## Mus musculus Nt5dc1, 5'-nucleotidase domain-containing protein 1

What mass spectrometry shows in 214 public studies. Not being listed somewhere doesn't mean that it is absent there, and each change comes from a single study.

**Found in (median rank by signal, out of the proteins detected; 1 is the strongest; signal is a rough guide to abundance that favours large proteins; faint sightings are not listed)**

CD4+ T cells — rank 1700 of 7100 (7 studies, 1000 to 2700)
Th2 cells — rank 1900 of 7200 (2 studies, 1300 to 2500)
round spermatids — rank 1900 of 6100 (2 studies, 1300 to 2400)
B cells — rank 1900 of 6000 (3 studies, 1700 to 2100)
blastocyst — rank 1600 of 4300 (2 studies, 1500 to 1600)
spleen T cells — rank 1400 of 3300 (1 study)
B16-F10 cells — rank 2100 of 7400 (1 study)
spermatocytes — rank 2100 of 7000 (1 study)
spermatogonia — rank 2200 of 7300 (1 study)
E0771 cells — rank 2000 of 6000 (1 study)
reticulocytes — rank 1300 of 2500 (1 study)
bone marrow neutrophils — rank 1700 of 3800 (2 studies, 1400 to 2100)
preCFU-E bone marrow progenitors — rank 1900 of 4400 (1 study)
lymph node T cells — rank 2300 of 7000 (1 study)
CD8+ T cells — rank 2300 of 6700 (11 studies, middle half 1900 to 2900)
preMegE bone marrow progenitors — rank 1800 of 4200 (1 study)
nucleus pulposus — rank 1800 of 4300 (1 study)
thymus — rank 2500 of 7800 (3 studies, 1600 to 3400)
Ba/F3 cells — rank 2000 of 4900 (3 studies, 2000 to 3300)
lung neutrophils — rank 1800 of 4000 (2 studies, 1500 to 2100)
C2C12 cells — rank 2400 of 7200 (1 study)
spleen B cells — rank 2300 of 5900 (2 studies, 2200 to 2400)
subcutaneous white adipose tissue — rank 2500 of 6900 (2 studies, 2000 to 3000)
activated B cells — rank 2700 of 7800 (2 studies, 2400 to 3000)
gonadal white adipocytes — rank 2700 of 7600 (1 study)
marginal zone B cells — rank 2200 of 4900 (1 study)
leukemia stem cells — rank 2400 of 6100 (2 studies)
B16 cells — rank 2300 of 5600 (1 study)
splenic marginal zone B cells — rank 2200 of 4900 (1 study)
T-cell blasts — rank 2000 of 4100 (1 study)
blood progenitor cells — rank 2900 of 8300 (1 study)
testis — rank 2600 of 6600 (6 studies, 2000 to 4100)
cytotoxic T cells — rank 2700 of 6600 (5 studies, 2400 to 3200)
naive CD8+ T cells — rank 2300 of 4700 (2 studies, 1900 to 2700)
γδT17 cells — rank 2700 of 6100 (1 study)
lineage-negative bone marrow cells — rank 2200 of 4000 (1 study)
natural killer cells — rank 2400 of 4600 (2 studies, 1900 to 2800)
glomeruli — rank 3500 of 9700 (1 study)
activated splenocytes — rank 2600 of 5000 (1 study)
AML cells — rank 2700 of 5600 (1 study)
spinal cord macrophages — rank 3300 of 8400 (1 study)
pancreatic cancer organoids — rank 2600 of 5100 (1 study)
spleen — rank 3100 of 7500 (9 studies, middle half 2500 to 4100)
naive CD4+ T cells — rank 2200 of 3500 (2 studies, 2100 to 2300)
pluripotent stem cells — rank 3100 of 7000 (1 study)
T cells — rank 3000 of 6100 (3 studies, 2000 to 3000)
microglia — rank 3100 of 6700 (6 studies, 2500 to 4100)
iKras PDAC cells — rank 2800 of 5100 (1 study)
mast cells — rank 3200 of 6600 (1 study)
bone marrow pro/pre-B cells — rank 2500 of 4200 (1 study)
bone marrow-derived macrophages — rank 3100 of 6300 (5 studies, 2200 to 4200)
colon epithelial cells — rank 3300 of 7300 (2 studies, 2900 to 3800)
blood myeloid cells — rank 3000 of 6000 (1 study)
Hoxb8-derived macrophages — rank 2900 of 5100 (2 studies, 2700 to 3000)
muscle stem cells — rank 3100 of 5800 (2 studies, 1900 to 4200)
colon — rank 3600 of 8200 (4 studies, 2900 to 5200)
frontal cortex — rank 2600 of 4200 (1 study)
LLC cells — rank 3000 of 5500 (1 study)
MH22a cells — rank 3200 of 6300 (1 study)
embryonic fibroblasts — rank 3400 of 6800 (9 studies, middle half 3300 to 4000)
kidney tubules — rank 3300 of 6600 (1 study)
tenocytes — rank 3300 of 6200 (1 study)
mIMCD3 cells — rank 3100 of 5400 (1 study)
embryonic stem cells — rank 3300 of 6000 (10 studies, middle half 3000 to 3700)
bone marrow — rank 3700 of 7600 (2 studies, 3400 to 4000)
RAW264.7 cells — rank 3100 of 5300 (3 studies, 2800 to 3300)
IMG microglial cells — rank 3800 of 7700 (2 studies, 3700 to 3800)
NIH-3T3 cells — rank 3400 of 6200 (4 studies, 2800 to 3800)
paw skin — rank 3600 of 6900 (2 studies, 3400 to 3800)
liver — rank 3500 of 6400 (29 studies, middle half 3100 to 3900)
forebrain — rank 3800 of 7600 (1 study)
primary myoblasts — rank 3400 of 6000 (1 study)
Neuro-2a cells — rank 3800 of 7200 (2 studies, 3300 to 4300)
NSC-34 cells — rank 3500 of 6300 (1 study)
lung — rank 3700 of 6500 (8 studies, middle half 2800 to 3900)
gastric epithelial cells — rank 3000 of 4400 (1 study)
peritoneal mast cells — rank 3200 of 4700 (1 study)
N9 microglia — rank 3700 of 6300 (1 study)
ML-1 cells — rank 4000 of 7000 (1 study)
Hoxb8 progenitor cells — rank 3300 of 4800 (1 study)
kidney glomerulus — rank 4400 of 8800 (1 study)
skin fibroblasts — rank 3500 of 5400 (1 study)
small intestine — rank 4000 of 6900 (1 study)
pancreas — rank 4300 of 7900 (1 study)
hematopoietic progenitor cells — rank 4000 of 6600 (1 study)
cultured microglia — rank 4100 of 7000 (1 study)
bone marrow inflammatory monocytes — rank 4100 of 6700 (1 study)
forearm bone — rank 4000 of 6400 (1 study)
mini-oocytes — rank 3900 of 6000 (1 study)
spinal cord neural stem cells — rank 3700 of 5400 (1 study)
thoracic aorta — rank 4500 of 7900 (1 study)
brain endothelial cells — rank 4300 of 7200 (1 study)
immortalized bone marrow-derived macrophages — rank 4100 of 6300 (1 study)
preosteoclasts — rank 3800 of 5600 (1 study)
kidney — rank 4300 of 6800 (9 studies, middle half 4000 to 4500)
Hepa 1-6 cells — rank 4600 of 7800 (1 study)
stomach — rank 4500 of 7700 (3 studies, 4200 to 5300)
CGR8 cells — rank 4000 of 6000 (1 study)
brown adipose tissue — rank 4300 of 6600 (2 studies, 3700 to 4800)
BV-2 cells — rank 4400 of 7100 (2 studies, 4300 to 4500)
podocytes — rank 4500 of 7400 (1 study)
peritoneal macrophages — rank 4400 of 6800 (1 study)
intestinal epithelial cells — rank 4600 of 7300 (1 study)
somites — rank 4700 of 7500 (1 study)
anterior presomitic mesoderm — rank 4700 of 7500 (1 study)
pelvis — rank 4200 of 6100 (1 study)
femur — rank 4400 of 6200 (1 study)
posterior presomitic mesoderm — rank 4800 of 7400 (1 study)
lung fibroblasts — rank 4800 of 7100 (1 study)
large intestine — rank 4900 of 7300 (1 study)
embryo head — rank 5100 of 7400 (1 study)
intestine — rank 5500 of 8000 (1 study)
hepatoma cells — rank 5800 of 8600 (1 study)
subcutaneous adipose tissue — rank 5800 of 8700 (1 study)
visceral adipose tissue — rank 5800 of 8700 (1 study)
brain — rank 6900 of 11000 (1 study)

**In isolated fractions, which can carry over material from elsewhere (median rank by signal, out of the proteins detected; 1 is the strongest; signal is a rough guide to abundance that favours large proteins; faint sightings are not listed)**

mesothelial cells, cytosol — rank 870 of 4200 (1 study)
bone marrow neutrophils, neutrophil extracellular traps — rank 1200 of 4600 (1 study)
bone marrow, cytoplasm — rank 1600 of 7300 (1 study)

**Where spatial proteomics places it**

cytoplasm — liver

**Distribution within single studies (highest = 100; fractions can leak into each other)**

microglia 100, cultured microglia 41, BV-2 cells 36
liver 100, kidney 92, brain 39
paw skin 100, dorsal root ganglion 18

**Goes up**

blastocysts from C57BL/6J female x PWK/PhJ male mice, cultured in vitro from 8-cell embryos vs full-grown oocytes of C57BL/6J female mice; blastocyst vs full-grown oocyte: quantified only in Blastocyst (n=2)
epiblast-like cells differentiated for 48 h from mouse J1 embryonic stem cells vs naive mouse J1 embryonic stem cells cultured in 2i/LIF; epiblast-like cells (48 h differentiation) vs naive embryonic stem cells, both wild type: 1.7× (n=3)
medium conditioned for 24 h by gonadal white adipose tissue adipocytes from high-fat-diet-fed mice; medium from Atg7 knockout adipocytes vs medium from wild type adipocytes, both on high-fat diet: 2× (n=4)
testes of adult mice; Mov10l1 conditional knockout vs littermate control: 1.6× (n=5)

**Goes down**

primary B cells from mouse lymph nodes, activated in culture; LPS + IL-4 stimulation vs naive: 1.6× (n=3)
primary B cells from mouse lymph nodes; activated vs naive: 1.5× (n=3)
splenic CD23+ B cells from mice, purified and stimulated in vitro; TLR9 ligand added vs none, in wild-type B cells stimulated with anti-IgM and anti-CD40: 1.6× (n=4)
splenic CD23+ B cells from mice, purified and stimulated in vitro; TLR9 ligand added vs none, in Rock1 knockout B cells stimulated with anti-IgM and anti-CD40: 1.6× (n=4)
B cells purified from lymph nodes of adult C57BL/6 mice; anti-CD40 (40 h) vs naive: 1.7× (n=3)
B cells purified from lymph nodes of adult C57BL/6 mice; anti-CD40 + IL-4 (40 h) vs naive: 1.8× (n=3)
B cells purified from lymph nodes of adult C57BL/6 mice; anti-IgM (40 h) vs naive: 1.6× (n=3)
B cells purified from lymph nodes of adult C57BL/6 mice; anti-IgM + anti-CD40 (40 h) vs naive: 1.9× (n=3)
B cells purified from lymph nodes of adult C57BL/6 mice; anti-IgM + anti-CD40 + IL-4 (40 h) vs naive: 1.6× (n=3)
cytoplasmic fraction of bone marrow cells from INR leukemic mice co-cultured with bone marrow endothelial cells; Compound 27 Elovl1 inhibitor (5 days) vs vehicle: 1.5× (n=3)
testis of six-week-old male C57 mice; NHWD870 (4 mg/kg, 3 weeks) vs untreated: 1.4× (n=3)

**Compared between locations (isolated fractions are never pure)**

Mus musculus; kidney vs brain: 2.3× higher (n=2)
Mus musculus; liver vs brain: 2.6× higher (n=2)